Title: Homo sapiens INPP5D – Phosphatidylinositol 3,4,5-trisphosphate 5-phosphatase 1 (entries 1 to 176 of 352)

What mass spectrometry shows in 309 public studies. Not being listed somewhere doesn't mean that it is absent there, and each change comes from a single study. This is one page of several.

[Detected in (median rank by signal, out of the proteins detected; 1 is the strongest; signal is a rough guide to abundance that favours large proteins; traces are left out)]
• NCI-H929 cells | #180 of 8500 (1 study)
• THP-1 macrophages (Homo sapiens with Vaccinia virus) | #210 of 7200 (1 study)
• JJN-3 cells | #240 of 8400 (1 study)
• TEX cells | #260 of 6800 (1 study)
• U1 cells (Homo sapiens with Human immunodeficiency virus 1) | #300 of 6400 (1 study)
• peripheral blood mononuclear cells | #310 of 5900 (5 studies, 160 to 1300)
• CD4+CCR6+ T cells | #290 of 5000 (1 study)
• NALM-6 cells | #410 of 8100 (1 study)
• T2 cells | #320 of 4700 (1 study)
• NB4 cells | #350 of 4900 (2 studies, 340 to 360)
• OCI-AML3 cells | #330 of 4300 (3 studies, 210 to 920)
• ML-2 cells | #390 of 5800 (1 study)
• THP-1 cells (Homo sapiens with Mycobacterium marinum) | #300 of 3100 (1 study)
• OCI-AML5 cells | #440 of 5900 (1 study)
• OCI-Ly1 cells | #520 of 7900 (1 study)
• RC-K8 cells | #530 of 7800 (1 study)
• OCI-AML2 cells | #440 of 5200 (2 studies, 340 to 540)
• lymphoblastoid cells | #390 of 3600 (2 studies, 160 to 620)
• HEL92.1.7 cells | #500 of 5800 (1 study)
• CD34+ hematopoietic stem/progenitor cells | #540 of 7000 (1 study)
• SET-2 cells | #510 of 5900 (1 study)
• RS4;11 cells | #510 of 5800 (1 study)
• neutrophils | #360 of 2900 (5 studies, 250 to 760)
• memory T cells | #520 of 5500 (1 study)
• SIG-M5 cells | #530 of 5800 (1 study)
• UT-7 cells | #540 of 5900 (1 study)
• regulatory T cells | #390 of 3100 (1 study)
• THP-1 macrophages | #510 of 4800 (8 studies, middle half 390 to 860)
• EOL-1 cells | #570 of 5900 (1 study)
• blood neutrophils | #440 of 3500 (10 studies, middle half 360 to 780)
• naive T cells | #560 of 5400 (1 study)
• iPSC-derived microglia | #610 of 6500 (3 studies, 180 to 900)
• CD3+ T cells | #430 of 3100 (1 study)
• THP-1 cells (Homo sapiens with Semliki Forest virus) | #550 of 4900 (1 study)
• KG-1 cells | #610 of 6000 (1 study)
• naive B cells | #450 of 3300 (2 studies, 350 to 550)
• chronic lymphocytic leukemia cells | #490 of 3800 (3 studies, 260 to 690)
• MUTZ-3 cells | #520 of 4200 (1 study)
• conventional CD4+ T cells | #440 of 3000 (1 study)
• gastric tumor tissue immune cells | #330 of 1600 (1 study)
• SKM-1 cells | #640 of 6000 (1 study)
• KG-1a cells | #670 of 6000 (1 study)
• PLB-985 cells | #680 of 5900 (1 study)
• ME-1 cells | #670 of 5800 (1 study)
• THP-1 cells | #620 of 4400 (19 studies, middle half 390 to 1000)
• HEL cells | #720 of 5500 (1 study)
• AsPC-1 cells | #710 of 5300 (2 studies, 660 to 760)
• B cells | #520 of 2900 (3 studies, 68 to 720)
• dermal microvascular endothelial cells | #790 of 6500 (1 study)
• activated CD4+ T cells | #580 of 3400 (1 study)
• Kasumi-1 cells | #660 of 4500 (3 studies, 520 to 670)
• KBM-7 cells | #880 of 7500 (1 study)
• T-ALL cells | #880 of 7500 (1 study)
• pleura | #760 of 5500 (1 study)
• melanoma | #870 of 7300 (1 study)
• U937 cells | #750 of 5400 (6 studies, 690 to 1800)
• MM6 cells | #810 of 5900 (1 study)
• low-density neutrophils | #600 of 3200 (1 study)
• Mono-Mac-6 cells | #820 of 6000 (1 study)
• JeKo-1 cells | #860 of 5500 (1 study)
• PL-21 cells | #880 of 5700 (1 study)
• C1R cells | #550 of 2200 (1 study)
• blood platelets | #740 of 3700 (2 studies, 680 to 800)
• LP-1 cells | #1100 of 8100 (1 study)
• CD34+ bone marrow cells | #790 of 4100 (1 study)
• macrophages | #750 of 3600 (2 studies, 720 to 780)
• CD8+ T cell clones | #670 of 2800 (1 study)
• peripheral blood leukemia cells | #940 of 5600 (3 studies, 650 to 950)
• peripheral blood AML blasts | #940 of 5500 (1 study)
• vertebra bone marrow | #960 of 5400 (1 study)
• induced regulatory T cells | #770 of 3500 (1 study)
• colorectal cancer organoids | #1100 of 6200 (1 study)
• blood serum | #320 of 520 (1 study)
• pelvis | #1000 of 5400 (1 study)
• HMy2.C1R cells | #1200 of 7700 (1 study)
• Burkitt lymphoma tumor | #980 of 4900 (1 study)
• mobilized peripheral blood CD34+ cells | #1300 of 8300 (1 study)
• endothelial colony forming cells | #1300 of 8300 (1 study)
• HL-60 cells | #1100 of 5400 (5 studies, 390 to 1300)
• pelvis bone marrow | #1100 of 5500 (1 study)
• CD4+ T cells | #1100 of 5200 (4 studies, 630 to 3800)
• LS180 cells | #1600 of 11000 (1 study)
• CD8+ T cells | #740 of 2100 (3 studies, 700 to 910)
• blood | #950 of 3400 (1 study)
• drain fluid | #630 of 1500 (1 study)
• vertebra | #1200 of 5700 (1 study)
• 3D bone model | #1000 of 3300 (1 study)
• MOLM-13 cells | #1200 of 4800 (4 studies, 900 to 3700)
• intermediate monocytes | #1100 of 4100 (1 study)
• SD-1 cells | #1400 of 5700 (1 study)
• skin-derived mast cells | #1200 of 4100 (1 study)
• OCI cells | #980 of 2900 (1 study)
• umbilical cord blood | #870 of 2200 (1 study)
• MOLT-4 cells | #1400 of 5600 (2 studies)
• leukemic stem/progenitor cells | #1800 of 7800 (1 study)
• iPSC-derived macrophages | #1300 of 4500 (4 studies, 460 to 2000)
• monocytes | #1100 of 2900 (4 studies, 640 to 1200)
• mature monocyte-derived dendritic cells | #1200 of 3800 (1 study)
• AML blasts | #1500 of 5800 (2 studies, 670 to 2400)
• mature monocyte-derived dendritic cells (Homo sapiens with human herpesvirus 1) | #1200 of 3800 (1 study)
• monocytes (Homo sapiens with Zika virus) | #1100 of 2800 (1 study)
• skull bone marrow | #1300 of 4300 (1 study)
• T cells | #1300 of 3900 (6 studies, 920 to 1600)
• Ramos cells | #1400 of 4500 (5 studies, 860 to 2400)
• bone marrow | #1300 of 3800 (2 studies, 1100 to 1400)
• OPM-2 cells | #1900 of 8100 (1 study)
• CD8+ CAR-T cells | #1700 of 6400 (1 study)
• tonsil | #1200 of 3600 (2 studies, 1000 to 1500)
• cerebrospinal fluid | #730 of 1200 (1 study)
• adipose tissue mast cells | #1200 of 3000 (1 study)
• monocyte-derived mature dendritic cells (Homo sapiens with Human alphaherpesvirus 1) | #1300 of 3900 (1 study)
• AML cells | #1600 of 5800 (4 studies, 390 to 2800)
• skin mast cells | #1200 of 2900 (1 study)
• reticulocytes | #740 of 1200 (1 study)
• monocyte-derived mature dendritic cells | #1400 of 3900 (1 study)
• platelets | #1300 of 3500 (5 studies, 630 to 1700)
• thymus | #1200 of 3100 (1 study)
• bone marrow reticulocytes | #930 of 1700 (1 study)
• microglia | #1900 of 7200 (1 study)
• lung endothelial cells | #2100 of 8500 (1 study)
• bone marrow leukemic blasts | #1100 of 2200 (1 study)
• aortic endothelial cells | #2200 of 8600 (1 study)
• spleen | #1300 of 3200 (1 study)
• SEM cells | #2200 of 8100 (1 study)
• cardiac endothelial cells | #2200 of 8400 (1 study)
• pancreatic tumor | #2200 of 8200 (2 studies, 1900 to 2600)
• acute myeloid leukemia cells | #1600 of 4300 (1 study)
• bronchoalveolar lavage fluid | #1400 of 3300 (2 studies, 1000 to 1800)
• kidney endothelial cells | #2300 of 8500 (1 study)
• monocyte-derived mature dendritic cells (Homo sapiens with Human alphaherpesvirus 2) | #1600 of 3900 (1 study)
• lymphoma cell lines | #2500 of 9100 (1 study)
• metastatic pancreatic ductal adenocarcinoma tumor | #2200 of 7000 (1 study)
• skull | #1700 of 4200 (2 studies, 1300 to 2100)
• liver endothelial cells | #2400 of 8400 (1 study)
• hematopoietic stem cells | #1600 of 3500 (1 study)
• RPMI-8226 cells | #2100 of 6200 (2 studies, 2000 to 2200)
• lung | #2100 of 5800 (5 studies, 660 to 3900)
• monocyte-derived macrophages | #1800 of 4300 (9 studies, middle half 1300 to 2100)
• SW620 cells | #2300 of 6800 (3 studies, 1600 to 3300)
• lung tumor | #2300 of 6600 (3 studies, 1300 to 4000)
• SW480 and SW620 cells | #1700 of 3700 (1 study)
• liver metastasis | #2400 of 7000 (1 study)
• brain endothelial cells | #2700 of 8500 (1 study)
• mature monocyte-derived dendritic cells (Homo sapiens with human herpesvirus 2) | #1800 of 3800 (1 study)
• breast tumor | #2200 of 5800 (2 studies, 2100 to 2300)
• MV4-11 cells | #2400 of 6700 (5 studies, 890 to 3100)
• synovial membrane | #2400 of 7000 (1 study)
• AMO-1 cells | #1900 of 3900 (2 studies, 1700 to 2000)
• blood outgrowth endothelial cells | #2700 of 8300 (1 study)
• MM.1S cells | #2300 of 5600 (8 studies, middle half 1800 to 2500)
• sputum | #1600 of 2600 (1 study)
• brain | #2200 of 5100 (1 study)
• colon | #2100 of 4600 (4 studies, 1200 to 3800)
• MEG-01 cells | #2700 of 7300 (2 studies, 770 to 4600)
• HT-29 cells | #3100 of 9100 (3 studies, 2300 to 3800)
• urothelial cells | #2800 of 7500 (1 study)
• nasal mucosa | #2100 of 4000 (1 study)
• KMS-34 cells | #2300 of 4700 (1 study)
• colorectal tumor | #2600 of 6100 (3 studies, 1400 to 3700)
• skin | #2400 of 5000 (2 studies, 2100 to 2700)
• umbilical vein endothelial cells | #2600 of 5600 (2 studies, 2000 to 3200)
• cerebellum | #2200 of 3900 (1 study)
• urothelial cells (Homo sapiens with BK polyomavirus) | #3000 of 7500 (1 study)
• mesenchymal stem cells | #3000 of 7500 (1 study)
• circulating osteoprogenitor cells | #1900 of 2900 (1 study)
• CD4+ CAR-T cells | #2600 of 5100 (1 study)
• LS1034 cells | #3400 of 7900 (1 study)
• colon mucosa | #2700 of 4600 (2 studies)
• C3A cells | #2400 of 3400 (1 study)
• kidney | #2800 of 4600 (2 studies, 1200 to 4500)
• coronary artery endothelial cells | #2900 of 4800 (1 study)
• peripheral blood leukocytes | #2700 of 4100 (1 study)
• HUVEC | #3700 of 7500 (4 studies, 2300 to 4400)
• renal proximal tubular epithelial cells | #3800 of 7500 (1 study)
• pancreatic stroma | #3200 of 5300 (1 study)
• liver sinusoidal endothelial cells | #3600 of 6800 (1 study)